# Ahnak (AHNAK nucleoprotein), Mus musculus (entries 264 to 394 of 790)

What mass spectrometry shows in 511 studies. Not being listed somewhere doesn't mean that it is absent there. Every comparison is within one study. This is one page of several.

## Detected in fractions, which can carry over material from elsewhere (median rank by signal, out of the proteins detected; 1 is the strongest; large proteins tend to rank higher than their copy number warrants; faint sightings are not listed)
dermal fibroblasts, culture medium | #50 of 510 (1 study)
C2C12 cells, nucleus | #180 of 5800 (1 study)
K7M2 cells, extracellular vesicles | #65 of 700 (1 study)
pancreatic cancer cells, culture medium | #130 of 2800 (1 study)
J774 macrophages, light membranes | #140 of 3100 (1 study)
induced regulatory T cells, cell surface | #130 of 2400 (1 study)
spleen, integral membranes | #140 of 2200 (1 study)
kidney, nuclear extract | #260 of 7200 (1 study)
embryonic fibroblasts, culture medium | #91 of 820 (1 study)
8661 pancreatic cancer cells, culture medium | #170 of 2600 (1 study)
stem cells, chromatin | #220 of 4600 (1 study)
cerebral cortex, synaptoneurosomes | #310 of 8600 (1 study)
cultured cancer cell lines, extracellular vesicles | #130 of 1400 (1 study)
testis, 80S ribosomes | #130 of 1300 (1 study)
pancreatic cancer cell lines, culture medium | #93 of 650 (1 study)
heart, membranes | #190 of 2700 (1 study)
liver, extracellular matrix | #200 of 2800 (1 study)
brown adipose tissue, mitochondria | #210 of 2900 (2 studies, 12 to 410)
mesothelial cells, cytosol | #270 of 4200 (1 study)
bronchoalveolar lavage fluid, extracellular vesicles | #64 of 220 (1 study)
embryonic stem cells, nuclear extract | #290 of 3800 (1 study)
skeletal muscle, insoluble fraction | #210 of 1800 (1 study)
embryonic stem cells, nucleus | #340 of 4200 (3 studies, 37 to 1800)
adipocytes, extracellular vesicles | #220 of 1800 (1 study)
skeletal muscle, integral membranes | #190 of 1100 (1 study)
heart, mitochondria | #260 of 1300 (3 studies, 250 to 300)
spinal cord, insoluble fraction | #510 of 3800 (1 study)
blood serum, VLDL | #270 of 960 (1 study)
reprogrammed hepatocytes, culture medium | #360 of 1700 (1 study)
bone marrow neutrophils, neutrophil extracellular traps (Mus musculus with SFTS virus) | #600 of 4200 (1 study)
intestinal organoids, mitochondria | #510 of 2700 (1 study)
frontal cortex, synaptosomes | #660 of 3000 (1 study)
cancer-associated fibroblasts, culture medium | #800 of 3400 (1 study)
brain microvessels, microvascular fragments | #1300 of 9100 (1 study)
embryonic stem cells, chromatin | #840 of 3400 (4 studies, 500 to 2100)
brain and spinal cord, myelin | #1100 of 4400 (1 study)
pluripotent stem cells, chromatin | #1300 of 5600 (1 study)

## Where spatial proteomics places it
actin-binding proteins | cortical neurons, primary neurons

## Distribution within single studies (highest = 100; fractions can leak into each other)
glomerular endothelial cells 100, mesangial cells 86, podocytes 40
kidney 100, liver 45, brain 33
BV-2 cells 100, cultured microglia 34, microglia 1
kidney 100, liver 47, brain 36
lung 100, subcutaneous white adipose tissue 72, gonadal adipose tissue 69, stomach 36, down to brain 2

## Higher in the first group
MYCi361 vs untreated, both activated, in primary B cells from mouse lymph nodes: 2.3x (n=3)
mTOR inhibitor (5 days) vs normal E4.5, in single pre-implantation mouse embryos: 1.9x (n=4)
FOXO inhibitor vs none, both with L-carnitine under mTOR inhibitor for 5 days, in single pre-implantation mouse embryos: 1.6x (n=5)
high-fat diet vs normal chow diet, in interscapular brown adipose tissue of mice: 1.4x (n=4)
Yamanaka factor induction (i4F-NES) vs control, in cortex of E15.5 mouse embryos: 58x (n=4)
6 h of epiblast-like cell induction vs untreated, in mouse embryonic stem cells (E14TG2a) differentiated towards epiblast-like cells: 1.7x (n=4)
serum/LIF steady state vs 2iL ground state, in mouse E14Tg2a embryonic stem cells: 3.6x (n=3)
2iL to serum/LIF for 1 day vs 2iL, in mouse E14Tg2a embryonic stem cells: 2.4x (n=3)
medium from Atg7 knockout adipocytes vs medium from wild type adipocytes, both on high-fat diet, in medium conditioned for 24 h by gonadal white adipose tissue adipocytes from high-fat-diet-fed mice: 1.6x (n=4)
Schistosoma mansoni infection (7 weeks) vs uninfected, in paraffin-embedded ileum of female C57BL/6 mice: 2.1x (n=3)
7 weeks vs 5 weeks after Schistosoma mansoni infection, in paraffin-embedded ileum of female C57BL/6 mice: 2.1x (n=3)
interleukin-4 (24 h) vs untreated, in wild type cells, in immortalized adult-derived mouse microglial (IMG) cells: 1.6x (n=3)
interleukin-4 (24 h) vs untreated, in Kdm5b knockout cells, in immortalized adult-derived mouse microglial (IMG) cells: 1.6x (n=3)
wild-type Citrobacter rodentium infection vs uninfected, in intestinal epithelial cells isolated from the colon of mice: 1.5x (n=2)
unilateral ureteral obstruction vs sham operation, in kidney of adult mice: 22x (n=5)
Pkd1nl/nl vs wild type, in extracted fraction of kidneys from mice: 21x (n=4)
liver-specific Uox knockout vs control, in kidney of mice with hepatocyte-specific Uox deletion and control mice: 1.9x (n=6)
CDAHFD vs regular chow, in liver of mice: 1.5x (n=6)
hepatocyte Tsc1 knockout vs wild type, in livers of adult female mice after 24 h fasting: 1.4x (n=4)
hepatocyte Tsc1 knockout with RagA GTP vs wild type, in livers of adult female mice after 24 h fasting: 2.4x (n=4)
high-fat diet vs regular chow diet, 6 months, in liver of Ldlr-deficient mice: 1.8x (n=6)
32 °C vs 37 °C, both in 350 mOsm/l medium, in quiescent primary lung fibroblasts from mice, grown to confluence in culture: 1.6x (n=2)
low arginine vs normal arginine medium, both with GCN2iB, in mouse MBEC4 brain microvascular endothelial cells: 1.5x (n=3)
cerulein-induced acute pancreatitis vs sham, in pancreas of mice: 1.6x (n=6)
beta-cell Vps41 knockout vs floxed control, in pancreatic islets of female mice: 2.4x (n=3)
rd10 retinal degeneration vs wild type, in retinas of young adult C57BL/6J mice raised in the dark until P28 then in cyclic light: 2.9x (n=6)
4 weeks vs 1 week of age, in spleen of C57BL/6J mice: 1.7x (n=10)
fluvastatin pre-treatment vs none, both LPS + IL-4 in normal medium, in splenic B cells from adult C57BL/6J mice: 1.7x (n=4)
smooth muscle-specific LRP1 knockout vs wild type, in superior mesenteric artery of 14-week-old mice: 2.7x (n=4)

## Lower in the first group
50 uM H2O2 for 12 h vs untreated, in mouse 661W photoreceptor-derived cells: 1.4x (n=3)
trametinib plus nintedanib (3 days) vs untreated, in secreted proteins in concentrated culture supernatant of mouse 9091 pancreatic cancer cells: 1.7x (n=3)
trametinib plus nintedanib (7 days) vs untreated, in secreted proteins in concentrated culture supernatant of mouse 9091 pancreatic cancer cells: 1.6x (n=3)
LPS + IL-4 stimulation vs naive, in primary B cells from mouse lymph nodes, activated in culture: 4.4x (n=3)
activated vs naive, in primary B cells from mouse lymph nodes: 2.8x (n=3)
LPS and IL-4 (24 h) vs naive, in CD19+ B cells sorted from lymph nodes of adult C57BL/6 mice: 3.2x (n=3)
anti-CD40 (40 h) vs naive, in B cells purified from lymph nodes of adult C57BL/6 mice: 2.2x (n=3)
anti-CD40 + IL-4 (40 h) vs naive, in B cells purified from lymph nodes of adult C57BL/6 mice: 7x (n=3)
anti-IgM (40 h) vs naive, in B cells purified from lymph nodes of adult C57BL/6 mice: 1.6x (n=3)
anti-IgM + anti-CD40 (40 h) vs naive, in B cells purified from lymph nodes of adult C57BL/6 mice: 2.8x (n=3); this study has 2 more such comparisons
L-carnitine vs none, both under mTOR inhibitor for 2 days, in single pre-implantation mouse embryos: 1.8x (n=5)
L-carnitine vs none, both under mTOR inhibitor for 5 days, in single pre-implantation mouse embryos: 1.8x (n=4)
LPS (48 h) vs untreated, wild type, in bone marrow-derived macrophages from mice: 1.9x (n=3)
PGN4.9 nanoadjuvant vs no nanoadjuvant, in IL-4-polarised macrophages, in bone marrow-derived macrophages from C57BL/6 mice differentiated in culture with M-CSF: 1.6x (n=3)
chronic inflammation vs control, in CD11b-low precursors, in Ly6C-high CD11b-low monocytes (homeostatic osteoclast precursors) sorted from bone marrow of mice: 1.6x (n=4)
cold (6 °C) for 24 h vs thermoneutrality (30 °C), in crude mitochondrial fraction from brown adipose tissue of adult mice: 2.8x (n=3)
cold (6 °C) for 3 days vs thermoneutrality (30 °C), in crude mitochondrial fraction from brown adipose tissue of adult mice: 4.9x (n=3)
cold (6 °C) for 7 days vs thermoneutrality (30 °C), in crude mitochondrial fraction from brown adipose tissue of adult mice: 5.6x (n=3)
CD3/CD28 activation for 24 h vs non-stimulated, empty vector, in primary CD4+ T cells from mice transduced with an empty vector: 1.6x (n=4)
CpG ODN 1668 vs vehicle control, in CD8+ T cells from mouse spleen expanded ex vivo: 1.6x (n=5)
CD3/CD28 stimulation for 48 h vs not stimulated, Foxk1 knockout, in CD8+ T cells from wild-type mice: 1.8x (n=4)
EGF + bFGF vs bFGF alone (10-day culture), in astrocytes cultured from postnatal cerebral cortex of C57BL/6J mice: 2.5x (n=4)
KLH-45 vs vehicle, both under cLTP, in cultured cortical neurons from E16 C57BL/6 mouse embryos: 2.2x (n=3)
day 3 vs day 0 of reprogramming, wild-type, in mouse embryonic fibroblasts and early iPSC colonies during reprogramming with Yamanaka factors: 1.6x (n=3)
day 3 vs day 0 of reprogramming, CYLD-deficient, in mouse embryonic fibroblasts and early iPSC colonies during reprogramming with Yamanaka factors: 2.5x (n=3)
48 h of epiblast-like cell induction vs untreated, in mouse embryonic stem cells (E14TG2a) differentiated towards epiblast-like cells: 3.2x (n=4)
72 h of epiblast-like cell induction vs untreated, in mouse embryonic stem cells (E14TG2a) differentiated towards epiblast-like cells: 21x (n=4)
epiblast-like stem cells (72 h) vs 2iL ground state, in mouse E14Tg2a embryonic stem cells: 1.5x (n=3)
XO vs XX wild type, in female 1.8 XX mouse embryonic stem cells: 1.8x (n=6)
Klhl13 and Dusp9 heterozygous deletion vs XX wild type, in female 1.8 XX mouse embryonic stem cells: 1.6x (n=6)
epiblast-like cells (48 h differentiation) vs naive embryonic stem cells, both wild type, in epiblast-like cells differentiated for 48 h from mouse J1 embryonic stem cells vs naive mouse J1 embryonic stem cells cultured in 2i/LIF: 4.5x (n=3)
48 h vs 0 h, in mouse embryonic stem cell-derived gastruloids: 22x (n=3)
72 h vs 0 h, in mouse embryonic stem cell-derived gastruloids: 65x (n=3)
96 h vs 0 h, in mouse embryonic stem cell-derived gastruloids: 76x (n=3)
120 h vs 0 h, in mouse embryonic stem cell-derived gastruloids: 82x (n=3)
Polrmt knockout vs control, in Percoll-purified mitochondria from hearts of mice: 2.4x (n=9)
Lrrc58 siRNA B vs scramble siRNA, in primary hepatocytes isolated from mouse liver, cultured: 1.4x (n=5)
Sindbis-eGFP vector (72 h) vs PBS injection, in organotypic hippocampal slice cultures from C57BL/6 mouse pups: 2.6x (n=6)
LPS (24 h) vs untreated, in Kdm5b knockout cells, in immortalized adult-derived mouse microglial (IMG) cells: 1.6x (n=3)
Kdm5b knockout pool vs wild type, both with 50 mM ethanol for 24 h, in immortalized adult-derived mouse microglial (IMG) cells: 1.6x (n=3)
Kdm5b knockout pool vs wild type, both with LPS for 24 h, in immortalized adult-derived mouse microglial (IMG) cells: 2.3x (n=3)
bleomycin vs saline, in Vcan heterozygous mice, in lung tissue of mice: 2.5x (n=3)
MARCH1 overexpression vs control vector, in cell-surface proteins captured from mouse M1 myeloid leukemia cells: 1.6x (n=5)
IL-4 and IL-33 vs untreated, in cultured primary mouse mast cells: 1.8x (n=4)
IgE, IL-4 and IL-33 vs untreated, in cultured primary mouse mast cells: 1.8x (n=4)
day 21 vs day 7 of osteogenic differentiation, in matrix vesicles isolated from extracellular matrix of MC3T3-E1 mouse osteoblast cultures: 1.5x (n=3)
Ndufs4 knockout vs non-targeting control, in allograft tumors of mouse melanoma cells grown in C57BL/6 mice: 1.5x (n=4)
tirapazamine-resistant subline (kept in 5 µM tirapazamine) vs parental line, in mouse MH22a hepatoma cells: 1.4x (n=3)
early-life alcohol exposure vs none, with tau AAV, in FACS-sorted microglia from brains of adult C57BL/6 mice: 1.6x (n=15)

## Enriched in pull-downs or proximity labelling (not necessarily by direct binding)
TurboID-expressing cells vs untransduced cells, both with biotin and PBS, in streptavidin pull-downs of biotinylated proteins from BV-2 mouse microglia expressing TurboID alone vs streptavidin pull-downs of biotinylated proteins from untransduced BV-2 mouse microglia: 510x (n=3)
AMPK-alpha pull-down vs normal IgG pull-down, after sham injury, in immunoprecipitates from lysed sciatic dorsal root ganglia of adult mice: 110x (n=2)
AMPK-alpha pull-down vs normal IgG pull-down, after sciatic nerve axotomy, in immunoprecipitates from lysed sciatic dorsal root ganglia of adult mice: 340x (n=2)
anti-GR pull-down vs IgG pull-down, in wild-type cells, in anti-GR ChIP pull-downs from mouse embryonic fibroblasts: 2.2x (n=3)
HDAC6 pull-down in wild-type vs HDAC6 knockout cells, both unstressed, in anti-HDAC6 pull-downs from mouse fibroblast cells: 2.2x (n=3)
BACE1-BirA (24 h biotin) vs sham-transfected control (48 h biotin), in streptavidin pull-downs from mouse HT-22 hippocampal cells: 1200x (n=3)
BACE1-BirA (48 h biotin) vs sham-transfected control (48 h biotin), in streptavidin pull-downs from mouse HT-22 hippocampal cells: 700x (n=3)
HRP-coated E. coli phagosome labeling vs unlabeled E. coli control, in phagosome lumen proximity-labeling pull-downs from immortalized mouse bone marrow-derived macrophages: 3.1x (n=3)
BMAL1 pull-down vs IgG control, ZT4, in chromatin immunoprecipitates from formaldehyde-crosslinked lung of C57BL/6N mice: 3.5x (n=3)
BMAL1 pull-down vs IgG control, ZT7, in chromatin immunoprecipitates from formaldehyde-crosslinked lung of C57BL/6N mice: 2.4x (n=3)